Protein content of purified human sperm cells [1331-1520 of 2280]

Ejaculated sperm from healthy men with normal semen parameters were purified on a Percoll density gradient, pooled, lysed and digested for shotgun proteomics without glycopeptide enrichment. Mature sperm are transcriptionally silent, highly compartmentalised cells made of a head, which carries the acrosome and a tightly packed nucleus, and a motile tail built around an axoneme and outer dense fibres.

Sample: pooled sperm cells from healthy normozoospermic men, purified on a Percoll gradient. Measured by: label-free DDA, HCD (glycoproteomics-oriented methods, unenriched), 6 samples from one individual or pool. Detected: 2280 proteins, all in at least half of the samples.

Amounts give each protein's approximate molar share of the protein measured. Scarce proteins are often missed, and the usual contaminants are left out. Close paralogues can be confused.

1331. NUP43 – Nucleoporin Nup43 [28 ppm]
1332. XPOT – Exportin-T [28 ppm]
1333. LYPD4 – Ly6/PLAUR domain-containing protein 4 [28 ppm]
1334. ARF5 – ADP ribosylation factor 5 [28 ppm]
1335. C16orf82 – Protein TNT [27 ppm]
1336. SLC25A13 – Electrogenic aspartate/glutamate antiporter SLC25A13, mitochondrial [27 ppm]
1337. ACAT2 – Acetyl-CoA acetyltransferase, cytosolic [27 ppm]
1338. KPNA6 – Importin subunit alpha-7 [27 ppm]
1339. RIDA – 2-iminobutanoate/2-iminopropanoate deaminase [27 ppm]
1340. THSD8 – Thrombospondin type-1 domain-containing protein 8 [27 ppm]
1341. C10orf120 – Uncharacterized protein C10orf120 [27 ppm]
1342. CHCHD6 – Coiled-coil-helix-coiled-coil-helix domain containing 6 [27 ppm]
1343. JAGN1 – Protein jagunal homolog 1 [27 ppm]
1344. AIP – peptidylprolyl isomerase [27 ppm]
1345. FAM78A – Protein FAM78A [27 ppm]
1346. FXN – Frataxin, mitochondrial [27 ppm]
1347. NUP88 – Nuclear pore complex protein Nup88 [27 ppm]
1348. GPD2 – Glycerol-3-phosphate dehydrogenase, mitochondrial [27 ppm]
1349. CNPY2 – Protein canopy homolog 2 [27 ppm]
1350. CFAP157 – Cilia- and flagella-associated protein 157 [26 ppm]
1351. BTBD16 – BTB/POZ domain-containing protein 16 [26 ppm]
1352. PSMG1 – Proteasome assembly chaperone 1 [26 ppm]
1353. PGM1 – Phosphoglucomutase-1 [26 ppm]
1354. SPATA24 – Spermatogenesis associated 24 [26 ppm]
1355. SPATA17 – Spermatogenesis-associated protein 17 [26 ppm]
1356. ANKEF1 – Ankyrin repeat and EF-hand domain-containing protein 1 [26 ppm]
1357. STAT5B – Signal transducer and activator of transcription 5B [26 ppm]
1358. NUP214 – Nuclear pore complex protein Nup214 [26 ppm]
1359. SAMD15 – Sterile alpha motif domain-containing protein 15 [26 ppm]
1360. TKTL1 – Transketolase-like protein 1 [26 ppm]
1361. PAFAH1B2 – Platelet-activating factor acetylhydrolase IB subunit alpha2 [26 ppm]
1362. NPIPB8 – Nuclear pore complex-interacting protein family member B8 [26 ppm]
1363. CLK4 – Dual specificity protein kinase CLK4 [26 ppm]
1364. ANXA2 – Annexin A2 [26 ppm]
1365. YARS1 – Tyrosine--tRNA ligase, cytoplasmic [25 ppm]
1366. MEX3D – Mex-3 RNA binding family member D [25 ppm]
1367. LYZ – Lysozyme C [25 ppm]
1368. RIIAD1 – RIIa domain-containing protein 1 [25 ppm]
1369. ALKBH7 – Alpha-ketoglutarate-dependent dioxygenase alkB homolog 7, mitochondrial [25 ppm]
1370. GSS – Glutathione synthetase [25 ppm]
1371. ACTR2 – Actin-related protein 2 [25 ppm]
1372. DNAL4 – Dynein axonemal light chain 4 [25 ppm]
1373. ETFRF1 – Electron transfer flavoprotein regulatory factor 1 [25 ppm]
1374. AARS1 – Alanine--tRNA ligase [25 ppm]
1375. DYNLT2B – Dynein light chain Tctex-type protein 2B [25 ppm]
1376. GSPT1 – Eukaryotic peptide chain release factor GTP-binding subunit ERF3A [24 ppm]
1377. RPL10 – Large ribosomal subunit protein uL16 [24 ppm]
1378. PLSCR2 – Phospholipid scramblase 2 [24 ppm]
1379. GORASP2 – Golgi reassembly-stacking protein 2 [24 ppm]
1380. SPATA45 – Spermatogenesis-associated protein 45 [24 ppm]
1381. STXBP2 – Syntaxin-binding protein 2 [24 ppm]
1382. NUBP2 – Cytosolic Fe-S cluster assembly factor NUBP2 [24 ppm]
1383. SNAP23 – Synaptosomal-associated protein 23 [24 ppm]
1384. DHRS7B – Dehydrogenase/reductase SDR family member 7B [24 ppm]
1385. CLUAP1 – Clusterin associated protein 1 [24 ppm]
1386. CCDC116 – Coiled-coil domain-containing protein 116 [24 ppm]
1387. IDI1 – Isopentenyl-diphosphate Delta-isomerase 1 [24 ppm]
1388. MARCHF11 – E3 ubiquitin-protein ligase MARCHF11 [24 ppm]
1389. AGA – N(4)-(beta-N-acetylglucosaminyl)-L-asparaginase [23 ppm]
1390. KPNA4 – Importin subunit alpha-3 [23 ppm]
1391. SLC26A8 – Testis anion transporter 1 [23 ppm]
1392. RIC8A – Chaperone Ric-8A [23 ppm]
1393. NUP210 – Nuclear pore membrane glycoprotein 210 [23 ppm]
1394. STARD10 – START domain-containing protein 10 [23 ppm]
1395. NDUFB11 – NADH dehydrogenase [ubiquinone] 1 beta subcomplex subunit 11, mitochondrial [23 ppm]
1396. PAOX – Peroxisomal N(1)-acetyl-spermine/spermidine oxidase [23 ppm]
1397. GLA – Alpha-galactosidase A [23 ppm]
1398. ANXA3 – Annexin A3 [23 ppm]
1399. GPC2 – Glypican-2 [23 ppm]
1400. ANKRD28 – Serine/threonine-protein phosphatase 6 regulatory ankyrin repeat subunit A [23 ppm]
1401. NCSTN – Nicastrin [23 ppm]
1402. SUN3 – SUN domain-containing protein 3 [23 ppm]
1403. USP4 – Ubiquitin carboxyl-terminal hydrolase 4 [23 ppm]
1404. NAE1 – NEDD8-activating enzyme E1 regulatory subunit [23 ppm]
1405. LIN7A – Protein lin-7 homolog A [23 ppm]
1406. PPA1 – Inorganic pyrophosphatase [23 ppm]
1407. RPL37A – Large ribosomal subunit protein eL43 [23 ppm]
1408. GDE1 – Glycerophosphodiester phosphodiesterase 1 [23 ppm]
1409. DEFB132 – Beta-defensin 132 [23 ppm]
1410. ISYNA1 – Inositol-3-phosphate synthase 1 [22 ppm]
1411. GLO1 – Lactoylglutathione lyase [22 ppm]
1412. TPM3 – Tropomyosin 3 [22 ppm]
1413. ABHD16A – Phosphatidylserine lipase ABHD16A [22 ppm]
1414. PRPS1 – ribose-phosphate diphosphokinase [22 ppm]
1415. PLBD1 – Phospholipase B-like 1 [22 ppm]
1416. AGT – Angiotensinogen [22 ppm]
1417. ISOC1 – Isochorismatase domain-containing protein 1 [22 ppm]
1418. SAA1 – Serum amyloid A-1 protein [22 ppm, found in 5 of 6]
1419. SLC30A1 – Proton-coupled zinc antiporter SLC30A1 [22 ppm]
1420. SLC25A42 – Mitochondrial coenzyme A transporter SLC25A42 [22 ppm]
1421. PRR30 – Proline-rich protein 30 [22 ppm]
1422. CFAP97D1 – Sperm axonemal maintenance protein CFAP97D1 [22 ppm]
1423. NUDCD2 – NudC domain-containing protein 2 [22 ppm]
1424. UFM1 – Ubiquitin-fold modifier 1 [22 ppm]
1425. DARS2 – Aspartate--tRNA ligase, mitochondrial [22 ppm]
1426. IBA57 – Iron-sulfur cluster assembly factor IBA57, mitochondrial [22 ppm]
1427. SELENOF – Selenoprotein F [21 ppm]
1428. AP2A2 – AP-2 complex subunit alpha-2 [21 ppm]
1429. C9 – Complement component C9 [21 ppm]
1430. AIMP1 – Aminoacyl tRNA synthase complex-interacting multifunctional protein 1 [21 ppm]
1431. RPL10L – Ribosomal protein uL16-like [21 ppm]
1432. UAP1 – UDP-N-acetylhexosamine pyrophosphorylase [21 ppm]
1433. RMDN1 – Regulator of microtubule dynamics protein 1 [21 ppm]
1434. GSK3B – Glycogen synthase kinase-3 beta [21 ppm]
1435. CXCL16 – C-X-C motif chemokine 16 [21 ppm]
1436. SIL1 – Nucleotide exchange factor SIL1 [21 ppm]
1437. CHMP6 – Charged multivesicular body protein 6 [21 ppm, found in 5 of 6]
1438. EIF3G – Eukaryotic translation initiation factor 3 subunit G [20 ppm]
1439. CAPNS1 – Calpain small subunit 1 [20 ppm]
1440. PFKFB2 – 6-phosphofructo-2-kinase/fructose-2,6-bisphosphatase 2 [20 ppm]
1441. YKT6 – Synaptobrevin homolog YKT6 [20 ppm]
1442. SENP8 – Sentrin-specific protease 8 [20 ppm]
1443. ILVBL [20 ppm]
1444. NUDCD1 – NudC domain-containing protein 1 [20 ppm]
1445. ARPC5L – Actin-related protein 2/3 complex subunit 5-like protein [20 ppm]
1446. ME1 – NADP-dependent malic enzyme [20 ppm]
1447. IQCK – IQ domain-containing protein K [20 ppm]
1448. CLEC3B – C-type lectin domain family 3 member B [20 ppm]
1449. FXR1 – FMR1 autosomal homolog 1 [20 ppm]
1450. DNAH2 – Dynein axonemal heavy chain 2 [20 ppm]
1451. ARPC2 – Actin-related protein 2/3 complex subunit 2 [20 ppm]
1452. GOLT1B – Vesicle transport protein GOT1B [20 ppm]
1453. CTSB – Cathepsin B [20 ppm]
1454. ATP2A2 – Sarcoplasmic/endoplasmic reticulum calcium ATPase 2 [20 ppm]
1455. UBQLN1 – Ubiquilin-1 [19 ppm]
1456. MYO6 – Unconventional myosin-VI [19 ppm]
1457. PRL [19 ppm]
1458. ADAM30 – Disintegrin and metalloproteinase domain-containing protein 30 [19 ppm]
1459. GUSB – Beta-glucuronidase [19 ppm]
1460. GDAP1 – Ganglioside induced differentiation associated protein 1 [19 ppm]
1461. SETD9 – SET domain-containing protein 9 [19 ppm]
1462. CPN2 – Carboxypeptidase N subunit 2 [19 ppm]
1463. ADGB – Androglobin [19 ppm]
1464. STX2 – Syntaxin-2 [19 ppm]
1465. SAR1B – Small COPII coat GTPase SAR1B [19 ppm]
1466. CEP70 – Centrosomal protein of 70 kDa [19 ppm]
1467. CMPK2 – UMP-CMP kinase 2, mitochondrial [19 ppm]
1468. CRLF3 – Cytokine receptor-like factor 3 [19 ppm]
1469. CIAPIN1 – Cytokine induced apoptosis inhibitor 1 [19 ppm]
1470. C10orf53 – UPF0728 protein C10orf53 [19 ppm]
1471. NUP37 – Nucleoporin Nup37 [19 ppm]
1472. ALG1 – Chitobiosyldiphosphodolichol beta-mannosyltransferase [19 ppm]
1473. ANKRD45 – Ankyrin repeat domain-containing protein 45 [18 ppm]
1474. MDH1B – Putative malate dehydrogenase 1B [18 ppm]
1475. PLPP1 – Phospholipid phosphatase 1 [18 ppm]
1476. CEP135 – Centrosomal protein of 135 kDa [18 ppm]
1477. LNPK – Endoplasmic reticulum junction formation protein lunapark [18 ppm]
1478. GAGE4 – G antigen 4 [18 ppm]
1479. EIF4E – Eukaryotic translation initiation factor 4E [18 ppm]
1480. SDF4 – 45 kDa calcium-binding protein [18 ppm]
1481. SAR1A – Small COPII coat GTPase SAR1A [18 ppm]
1482. FNTB – Protein farnesyltransferase subunit beta [18 ppm]
1483. FDXR – NADPH:adrenodoxin oxidoreductase, mitochondrial [18 ppm]
1484. UMOD – Uromodulin [18 ppm]
1485. MSTO1 – Protein misato homolog 1 [18 ppm]
1486. EFCAB2 [18 ppm]
1487. RNPEP – Aminopeptidase B [18 ppm]
1488. THEM4 – Acyl-coenzyme A thioesterase THEM4 [18 ppm]
1489. CFAP184 – Cilia- and flagella-associated protein 184 [18 ppm]
1490. CPB1 – Carboxypeptidase B [18 ppm]
1491. LSM8 – U6 snRNA-associated Sm-like protein LSm8 [18 ppm]
1492. DERA – Deoxyribose-phosphate aldolase [18 ppm]
1493. UBA3 – NEDD8-activating enzyme E1 catalytic subunit [17 ppm]
1494. DHODH – Dihydroorotate dehydrogenase (quinone), mitochondrial [17 ppm]
1495. EFCAB3 – EF-hand calcium-binding domain-containing protein 3 [17 ppm]
1496. COASY – Bifunctional coenzyme A synthase [17 ppm]
1497. EIF3K – Eukaryotic translation initiation factor 3 subunit K [17 ppm]
1498. IGLV1-51 – Immunoglobulin lambda variable 1-51 [17 ppm, found in 3 of 6]
1499. TSPAN8 – Tetraspanin-8 [17 ppm]
1500. PRSS50 – Probable threonine protease PRSS50 [17 ppm]
1501. STKLD1 – Serine/threonine kinase-like domain-containing protein STKLD1 [17 ppm]
1502. ZNF475 – Zinc finger protein 475 [17 ppm]
1503. CIMAP1C – Protein CIMAP1C [17 ppm]
1504. HYDIN – Hydrocephalus-inducing protein homolog [17 ppm]
1505. MYL6 – Myosin light chain 6 [17 ppm]
1506. UBAC1 – Ubiquitin-associated domain-containing protein 1 [17 ppm]
1507. CACNA2D2 – Voltage-dependent calcium channel subunit alpha-2/delta-2 [17 ppm]
1508. CBY3 – Sperm annulus positionning complex subunit Chibby3 [17 ppm]
1509. LARS1 – leucine--tRNA ligase [17 ppm]
1510. PHKG2 – phosphorylase kinase [17 ppm]
1511. CFAP100 – Cilia- and flagella-associated protein 100 [17 ppm]
1512. SPARC – SPARC [17 ppm]
1513. PPP4C – Serine/threonine-protein phosphatase 4 catalytic subunit [17 ppm]
1514. RGS22 [17 ppm]
1515. CACYBP – Calcyclin-binding protein [17 ppm]
1516. TTC21A – Tetratricopeptide repeat domain 21A [17 ppm]
1517. PRRC1 – Protein PRRC1 [17 ppm, found in 5 of 6]
1518. FAM221B – Family with sequence similarity 221 member B [17 ppm]
1519. SNAP29 – Synaptosomal-associated protein 29 [17 ppm]
1520. PPP2R5C – Protein phosphatase 2 regulatory subunit B'gamma [16 ppm]